== KLF16 (Krueppel-like factor 16), Homo sapiens ==

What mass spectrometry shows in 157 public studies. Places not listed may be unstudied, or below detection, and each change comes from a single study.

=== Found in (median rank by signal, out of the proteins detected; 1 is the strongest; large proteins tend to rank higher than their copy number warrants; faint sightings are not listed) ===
• HEL cells [no. 2200 of 5500 (1 study)]
• HUVEC-CS cells [no. 2500 of 5900 (1 study)]
• Patu-T cells [no. 1700 of 2800 (1 study)]
• BLM cells [no. 3000 of 7700 (1 study)]
• SK-N-BE(2) cells [no. 3000 of 6800 (2 studies, 2300 to 3600)]
• D283 Med cells [no. 3600 of 9600 (1 study)]
• SK-MEL-147 cells [no. 3300 of 8000 (1 study)]
• SNU-C5 cells (Homo sapiens with Escherichia coli) [no. 3600 of 9100 (1 study)]
• SK-MEL-2 cells [no. 3400 of 8000 (1 study)]
• SNU-C5 cells [no. 3400 of 8000 (1 study)]
• NCI-H1975 cells [no. 3500 of 7900 (1 study)]
• EBC-1 cells [no. 3300 of 7100 (1 study)]
• LPS141 cells [no. 3600 of 8200 (1 study)]
• PANC-1 cells [no. 3700 of 8600 (1 study)]
• Ishikawa cells [no. 3300 of 6800 (1 study)]
• SEM cells [no. 3600 of 8100 (1 study)]
• HT-29 cells [no. 3600 of 7500 (1 study)]
• SK-N-BE(2)-C cells [no. 2900 of 4700 (1 study)]
• LS180 cells [no. 4500 of 11000 (1 study)]
• NCI-H2030 cells [no. 3900 of 7900 (1 study)]
• MIA PaCa-2 cells [no. 3400 of 6100 (3 studies, 3000 to 4500)]
• Jurkat cells [no. 3800 of 7500 (3 studies, 3700 to 5400)]
• Merkel cell carcinoma xenograft tumor (Homo sapiens with Mus musculus) [no. 4600 of 11000 (1 study)]
• head and neck squamous cell carcinoma tumor [no. 4300 of 9200 (1 study)]
• U937 cells [no. 3000 of 4400 (1 study)]
• MM.1S cells [no. 3100 of 4600 (1 study)]
• Ramos cells [no. 3800 of 6800 (1 study)]
• cancer cell lines [no. 3900 of 6900 (2 studies, 3300 to 4400)]
• A431 cells [no. 4200 of 8000 (2 studies, 3100 to 5200)]
• U2OS cells [no. 4100 of 7500 (4 studies, 3700 to 4400)]
• MD55A3 cells [no. 4200 of 7700 (1 study)]
• HAP1 cells [no. 4100 of 7100 (3 studies, 2900 to 4700)]
• HEK293T cells [no. 4000 of 6800 (8 studies, middle half 3400 to 4300)]
• induced pluripotent stem cells [no. 4400 of 8000 (7 studies, 3700 to 5300)]
• A2780 cells [no. 4300 of 7600 (2 studies, 3800 to 4700)]
• SK-N-BE(2) cells (Homo sapiens with Human alphaherpesvirus 3) [no. 3700 of 5600 (1 study)]
• OE33 cells [no. 3700 of 5500 (1 study)]
• TEX cells [no. 4100 of 6800 (1 study)]
• prostate cancer cells [no. 5000 of 9600 (1 study)]
• SKM-1 cells [no. 3900 of 6000 (1 study)]
• HCT116 cells [no. 4200 of 6700 (11 studies, middle half 3400 to 4700)]
• HaCaT cells (Homo sapiens with Human alphaherpesvirus 1) [no. 4200 of 6600 (1 study)]
• glioblastoma cells [no. 4400 of 7200 (1 study)]
• 293T cells (Homo sapiens with Severe acute respiratory syndrome coronavirus 2) [no. 4500 of 7600 (1 study)]
• HEK293 cells [no. 4400 of 7100 (8 studies, middle half 3700 to 4600)]
• SW1990 cells [no. 4300 of 7000 (1 study)]
• embryoid bodies [no. 4400 of 7200 (1 study)]
• 293T cells [no. 4500 of 7600 (1 study)]
• Huh7 cells (Homo sapiens with Severe acute respiratory syndrome coronavirus 2) [no. 4500 of 7600 (1 study)]
• HaCaT cells [no. 4500 of 7500 (2 studies, 4100 to 5000)]
• HepG2 cells [no. 4400 of 7200 (3 studies, 2900 to 5600)]
• telencephalic organoids [no. 4000 of 5900 (1 study)]
• SH-SY5Y cells [no. 5100 of 9400 (4 studies, 4000 to 5500)]
• 22Rv1 cells [no. 4500 of 7300 (1 study)]
• K562 cells [no. 4700 of 7600 (4 studies, 3400 to 5600)]
• THP-1 cells [no. 4200 of 6100 (2 studies, 3500 to 4900)]
• HT-1080 cells [no. 4500 of 6900 (2 studies, 3500 to 5600)]
• CD34+ hematopoietic stem/progenitor cells [no. 4600 of 7000 (1 study)]
• MDA-MB-231 cells [no. 5300 of 9500 (2 studies, 4600 to 6100)]
• LM2 cells [no. 4600 of 7100 (1 study)]
• mesenchymal stem cells [no. 4700 of 7200 (2 studies, 4200 to 5200)]
• mesangial cells [no. 4600 of 6800 (1 study)]
• SW480 cells [no. 4700 of 7200 (2 studies, 4100 to 5400)]
• Huh7 cells [no. 4900 of 7600 (3 studies, 4600 to 7000)]
• MDA-MB-468 cells [no. 6000 of 11000 (1 study)]
• MCF-7 cells [no. 5100 of 7800 (4 studies, 3800 to 5600)]
• JJN-3 cells [no. 5300 of 8400 (1 study)]
• prostate cancer organoids [no. 4900 of 7100 (1 study)]
• RKO cells [no. 5100 of 7400 (1 study)]
• BT-20 cells [no. 5600 of 8100 (1 study)]
• iPSC-derived cardiomyocytes [no. 6500 of 11000 (1 study)]
• KYSE-270 cells [no. 5700 of 8300 (1 study)]
• SK-MEL-28 cells [no. 6600 of 11000 (1 study)]
• 1321N1 cells [no. 6800 of 11000 (1 study)]

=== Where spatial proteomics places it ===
• nucleus [U2OS cells, NCI-H1568 cells, NCI-H1975 cells, NCI-H2009 cells, NCI-H727 cells, Flp-In 293 cells, HEK293 cells]
• nucleosol [HCC827 cells, MCF7 cells, NCI-H322 cells]

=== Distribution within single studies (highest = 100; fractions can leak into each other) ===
• haematopoietic and lymphoid cancer cell lines 100, bone cancer cell lines 65, autonomic ganglia cancer cell lines 55, large intestine cancer cell lines 52, down to thyroid cancer cells 24
• HCC1954 cells 100, BT-549 cells 92, HCC1187 cells 81, LCC2 cells 80, down to HCC1569 cells 47
• CAL-33 cells 100, HEK293T cells 65, SK-N-AS cells 61, Jurkat cells 43
• BLM cells 100, A431 cells 97, SK-MEL-2 cells 83, SK-MEL-147 cells 82, down to MCF7 cells 37
• fractions of neural stem cells: nucleus 100, cytosol 39, whole 36

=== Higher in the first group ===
• alpha variant SARS-CoV-2 (7 days) vs not infected — human Calu-3 lung adenocarcinoma cells — 1.5x (n=3)
• iPSC 201B7 vs parental dermal fibroblasts — human induced pluripotent stem cells 201B7 vs human dermal fibroblasts HDF1388 in culture — quantified only in iPSC (n=3)
• day 4 of differentiation vs day 0 iPSCs — human Ff-I01 iPSCs differentiated into hepatocyte-like cells in 2D culture — 1.7x (n=2)
• erdafitinib-resistant vs parental — human JMSU1 bladder cancer cells — 1.6x (n=3)
• stimulation (anti-CD3/CD28, IL-12, IL-18, 18 h) vs IL-2 only — IL-2 expanded human MAIT cells isolated from blood and cultured — 3.5x (n=4)
• VZV infection (48 h) vs uninfected — human SK-N-BE2 neuroblastoma cells — 2.3x (n=12)
• VZV infection (22 h) vs uninfected — human SK-N-BE2 neuroblastoma cells — 2.5x (n=4)
• VZV infection (30 h) vs uninfected — human SK-N-BE2 neuroblastoma cells — 2.5x (n=4)
• TBXT-inhibiting DARPin D4 vs control DARPin E3_5, both with non-targeting sgRNA — human UM-Chor1 chordoma cells expressing Cas9 — 1.7x (n=3)

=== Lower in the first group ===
• 6 Gy irradiation (48 h) vs untreated, in PBRM1 knockout cells — human 1BR3-hTERT immortalized fibroblasts — 2.4x (n=2)
• 22Rv1 prostate cancer cells vs benign RWPE-1 cells, both in MEM — human 22Rv1 prostate cancer cells vs human RWPE-1 benign prostate epithelial cells — quantified only in RWPE-1 MEM (n=3)
• doxycycline-induced EWSR1-FLI1 knockdown vs untreated — human CHLA-10 Ewing sarcoma cells with doxycycline-inducible EWSR1-FLI1 shRNA — 2.2x (n=3)
• cortical organoids (IDMA medium) vs undifferentiated iPSCs — 10-week cortical organoids differentiated from human induced pluripotent stem cells vs human induced pluripotent stem cells (UCLiOO017-A-1 line) — quantified only in iPSC (n=3)
• covalent PIN1 inhibitor CL41 vs DMSO — cultured human cells — 1.6x (n=2)
• covalent PIN1 inhibitor CL71 vs DMSO — cultured human cells — 1.4x (n=2)
• orthochromatic stage vs polychromatophilic stage — FACS-sorted erythroid cells from in vitro differentiation of human CD34+ hematopoietic stem and progenitor cells — 2.6x (n=4)
• doxycycline-induced EWSR1-FLI1 knockdown vs untreated — human EW-1 Ewing sarcoma cells with doxycycline-inducible EWSR1-FLI1 shRNA — 1.8x (n=3)
• doxycycline-induced EWSR1-FLI1 knockdown vs untreated — human EW-7 Ewing sarcoma cells with doxycycline-inducible EWSR1-FLI1 shRNA — 2.7x (n=3)
• gefitinib-resistant HCC827/GR vs parental HCC827 — human HCC827 lung adenocarcinoma cells — 2.5x (n=3)
• MARCHF6 knockout vs non-targeting control — human HEK293T cells — 1.4x (n=3)
• 14 days on 2D polystyrene vs day 0 — CD34-positive hematopoietic stem cells from mobilized peripheral blood of healthy donors, expanded in vitro — 2.2x (n=4)
• 14 days on 3D PDMS scaffolds vs day 0 — CD34-positive hematopoietic stem cells from mobilized peripheral blood of healthy donors, expanded in vitro — 2x (n=4)
• PHD2 and GSTP1 double knockout vs control — human HT29 colorectal cancer cells — 1.5x (n=3)
• 10 mM FAC with copper vs 10 mM FAC alone — human Huh7 hepatoma cells — 1.6x (n=4)
• DMAG-17 (3 days) vs untreated — proliferative early-passage human IMR90 lung fibroblasts — 2.3x (n=3)
• serum starvation (0.01% FBS, 1 day) vs complete medium — proliferative early-passage human IMR90 lung fibroblasts — 1.9x (n=3)
• replicative senescence vs proliferative cells — human IMR90 lung fibroblasts — 1.5x (n=4)
• Ngn2-induced neurons (18 days) vs hiPSCs — human hiPSC-derived Ngn2-induced neurons vs human hiPSCs — 17x (n=2)
• day 7 of neuronal induction vs undifferentiated iPSCs — human iPSC-derived cells carrying doxycycline-inducible NGN2, cultured feeder-free — 4.8x (n=3)
• day 14 of neuronal induction vs undifferentiated iPSCs — human iPSC-derived cells carrying doxycycline-inducible NGN2, cultured feeder-free — 7.7x (n=3)
• day 3 of neuronal differentiation vs undifferentiated iPSCs — human KOLF2.1J iPSCs differentiated into neurons in culture — 1.6x (n=5)
• day 7 of neuronal differentiation vs undifferentiated iPSCs — human KOLF2.1J iPSCs differentiated into neurons in culture — 5x (n=5)
• day 10 of neuronal differentiation vs undifferentiated iPSCs — human KOLF2.1J iPSCs differentiated into neurons in culture — 7.2x (n=5)
• day 14 of neuronal differentiation vs undifferentiated iPSCs — human KOLF2.1J iPSCs differentiated into neurons in culture — 15x (n=5)
• day 21 of neuronal differentiation vs undifferentiated iPSCs — human KOLF2.1J iPSCs differentiated into neurons in culture — 18x (n=5)
• day 11 of differentiation vs day 0 iPSCs — human Ff-I01 iPSCs differentiated into hepatocyte-like cells in 2D culture — 1.6x (n=3)
• day 13 of differentiation vs day 0 iPSCs — human Ff-I01 iPSCs differentiated into hepatocyte-like cells in 2D culture — 3.2x (n=3)
• day 17 of differentiation vs day 0 iPSCs — human Ff-I01 iPSCs differentiated into hepatocyte-like cells in 2D culture — 3.8x (n=2)
• day 21 of differentiation vs day 0 iPSCs — human Ff-I01 iPSCs differentiated into hepatocyte-like cells in 2D culture — 3.9x (n=3)
• heat shock (0 h recovery) vs mock shock — NP-40-soluble proteins of human K562 cells — 1.7x (n=3)
• ATP6V1E1 knockdown vs non-targeting control — lysosomes isolated by Lyso-IP from human K562 CRISPRi cells (total lysosomal extract) — 1.6x (n=3)
• imatinib vs untreated in K562 — human K562 chronic myeloid leukemia cells and their imatinib-resistant derivative ImR — 1.5x (n=4)
• 100 nM CG-428 (2 h) vs DMSO — human KM-12 colorectal cancer cells — 2.5x (n=3)
• differentiation day 1 (24 h) vs proliferating myoblasts (day -1) — immortalized human KM155C25 skeletal muscle satellite cells — 1.4x (n=3)
• 10 nM R1881 vs ethanol vehicle — human LNCaP cells grown in charcoal-stripped serum medium — 1.8x (n=3)
• compound T (48 h) vs DMSO — human LNCaP cells — 2.9x (n=3)
• A-83-01 vs no inhibitor, both with TGFb — human LX2 hepatic stellate cells — 1.5x (n=3)
• long-term estrogen-deprived (LTED) cells in their own estrogen-free medium vs parental cells in normal medium — human MCF7 breast cancer cells — 1.5x (n=3)
• long-term estrogen deprivation vs parental regular medium — human MCF7 breast cancer cells — 1.7x (n=3)
• palbociclib (7 days) vs DMSO, in serum-containing medium — human MDA-MB-231 breast cancer cells — 2.5x (n=2)
• palbociclib (7 days) vs DMSO, serum-free medium for the last 24 h — human MDA-MB-231 breast cancer cells — 1.8x (n=3)
• radioresistant vs parental (radiosensitive) — human MDA-MB-231 triple-negative breast cancer cells — 1.6x (n=3)
• doxycycline-induced EWSR1-FLI1 knockdown vs untreated — human MHH-ES-1 Ewing sarcoma cells with doxycycline-inducible EWSR1-FLI1 shRNA — 2.4x (n=3)
• ALKAL2 with lorlatinib vs ALKAL2 alone, 24 h — human NB1 neuroblastoma cells — 2.3x (n=2)
• compound T (48 h) vs DMSO — human NCI-H660 cells — 1.8x (n=3)
• vvDD-IL2 vaccinia virus infection vs mock — human PANC-1 pancreatic carcinoma cells — 1.4x (n=4)
• RMC-7977 (168 h) vs DMSO — human PANC-1 pancreatic cancer cells — 2x (n=3)
• 5 uM brequinar (24 h) vs DMSO — human PaTu-8988T pancreatic cancer cells — 1.4x (n=3)
• hypoxia (1% O2, 24 h) vs normoxia (20% O2, 24 h) — primary proximal tubular epithelial cells cultured from human kidney — 1.3x (n=3)
• day 3 vs day 0 of neuronal induction, 2D culture — human ReNcell neural stem cells differentiated into neurons — 4.1x (n=2)
• day 8 vs day 0 of neuronal induction, 2D culture — human ReNcell neural stem cells differentiated into neurons — 3.9x (n=2)
• day 18 vs day 0 of neuronal induction, 2D culture — human ReNcell neural stem cells differentiated into neurons — 3x (n=2)
• day 3 vs day 0 of neuronal induction, 3D culture — human ReNcell neural stem cells differentiated into neurons — 1.9x (n=2); this study has 2 more such comparisons
• CTCF degradation by IAA (48 h) vs untreated — human SEM B-cell acute lymphoblastic leukemia cells carrying an auxin-inducible degron on CTCF — 1.3x (n=3)
• differentiation for 10 days vs undifferentiated, wild type — human SH-SY5Y neuroblastoma cells — 2x (n=3)
• hypoxia vs normoxia, both at pH 6.4 — human SW1222 colorectal cancer cells — 2.3x (n=3)
• Nutlin-3a (24 h) vs DMSO, in parental cells — human U2OS osteosarcoma cells — 1.5x (n=10)

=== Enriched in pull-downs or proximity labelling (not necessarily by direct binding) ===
• AMP-Rlig1 pull-down vs bead control, unstressed cells — pull-downs with recombinant AMP-Rlig1 from lysates of human HEK293 Rlig1-knockout cells vs pull-downs with beads alone from lysates of human HEK293 Rlig1-knockout cells — quantified only in AMP-Rlig1 (n=3)
• K57A-Rlig1 pull-down vs bead control, unstressed cells — pull-downs with recombinant K57A-Rlig1 from lysates of human HEK293 Rlig1-knockout cells vs pull-downs with beads alone from lysates of human HEK293 Rlig1-knockout cells — quantified only in K57A-Rlig1 (n=3)
• GlcNAz labeling vs no GlcNAz — GlcNAz click-chemistry pull-downs from human HEK293T cells — 6.9x (n=3)
• FLAG-SCRIB pull-down vs control pull-down — anti-FLAG pull-downs from human HEK293T cells — 28x (n=9)

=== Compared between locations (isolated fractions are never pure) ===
• nucleus vs cytosol, resting cells — Homo sapiens CD4+ T cells — 2.8x higher (n=3)
• membrane/organelle fraction vs cytosol, resting cells — Homo sapiens CD4+ T cells — 2.4x higher (n=3)
• HepG2 cells vs PH5CH hepatocytes — Homo sapiens — 2.6x lower (n=3)
• HLE cells vs PH5CH hepatocytes — Homo sapiens — 9x lower (n=3)
• nucleus vs whole cell input — human neural stem cells — 2.7x higher (n=4)
• nucleus vs cytosol — human neural stem cells — 2.3x higher (n=4)

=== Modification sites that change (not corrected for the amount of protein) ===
• K185 acetylation (Q9BXK1): HDAC2 knockout with catalytically inactive HDAC2 vs wild type — human HAP1 cells — 1.8x higher (n=3)
• K185 acetylation (Q9BXK1): HDAC3 knockout with catalytically inactive HDAC3 vs wild type — human HAP1 cells — 1.5x higher (n=3)
• S108 phosphorylation (Q9BXK1): DYRK1A(WT)-SFB overexpression vs parental — human RPE-1 retinal pigment epithelial cells — 2x lower (n=4)
• S108 phosphorylation (Q9BXK1): kinase-dead DYRK1A(K188R)-SFB vs wild-type DYRK1A-SFB overexpression — human RPE-1 retinal pigment epithelial cells — 1.9x higher (n=4)
• S109 phosphorylation (Q9BXK1): MRTX1257 (24 h) vs DMSO — human MIA PaCa-2 pancreatic cancer cells — 1.3x lower (n=4)
• S109 phosphorylation (Q9BXK1): USP7 inhibitor (2 h) vs untreated — human retinal pigment epithelial cells — 1.5x lower (n=3)
• S109 phosphorylation (Q9BXK1): okadaic acid vs untreated — human retinal pigment epithelial cells — 1.5x lower (n=3)
• S109 phosphorylation (Q9BXK1): DYRK1A(WT)-SFB overexpression vs parental — human RPE-1 retinal pigment epithelial cells — 2.6x lower (n=4)
• S109 phosphorylation (Q9BXK1): kinase-dead DYRK1A(K188R)-SFB vs wild-type DYRK1A-SFB overexpression — human RPE-1 retinal pigment epithelial cells — 2.3x higher (n=4)
• S226 phosphorylation (Q9BXK1): 10% serum (10 min) vs untreated — human DLD-1 cells — 36x higher (n=4)
• S226 phosphorylation (Q9BXK1): additional 10% serum (10 min) vs untreated — human SU-DHL-4 cells — 590x higher (n=4)
• S238 phosphorylation (Q9BXK1): 10% serum (10 min) vs untreated — human cardiac myocytes (HCM) in culture — 18x lower (n=4)
• S52 phosphorylation (Q9BXK1): cisplatin for 24 h vs untreated, V5-CT45 cells — human OVCAR5 ovarian cancer cells — 4x lower (n=4)
• S99 phosphorylation (Q9BXK1): 30 min anti-IgM stimulation vs unstimulated, both with DMSO solvent — human BL-2 Burkitt lymphoma cells — 1.5x lower (n=2)
• S99 phosphorylation (Q9BXK1): orthochromatic stage vs polychromatophilic stage — FACS-sorted erythroid cells from in vitro differentiation of human CD34+ hematopoietic stem and progenitor cells — 2.6x lower (n=4)
• S99 phosphorylation (Q9BXK1): DYRK1A(WT)-SFB overexpression vs parental — human RPE-1 retinal pigment epithelial cells — 1.9x lower (n=4)
• S99 phosphorylation (Q9BXK1): kinase-dead DYRK1A(K188R)-SFB vs wild-type DYRK1A-SFB overexpression — human RPE-1 retinal pigment epithelial cells — 1.8x higher (n=4)
• T152 phosphorylation (Q9BXK1): 30 min anti-IgM stimulation vs unstimulated, both with DMSO solvent — human BL-2 Burkitt lymphoma cells — 3.2x lower (n=2)